PF1554 – hypothetical protein PF1554, Pyrococcus furiosus

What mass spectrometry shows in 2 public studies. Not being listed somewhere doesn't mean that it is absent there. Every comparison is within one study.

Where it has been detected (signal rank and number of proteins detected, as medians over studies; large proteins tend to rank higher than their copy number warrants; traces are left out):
- cultured cells  #370 of 720 (1 study)

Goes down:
- severe heat shock (2 h) vs control [Pyrococcus furiosus DSM 3638 cells]: 7.6-fold (n=2)
- severe heat shock (3 h) vs control [Pyrococcus furiosus DSM 3638 cells]: 2.2-fold (n=2)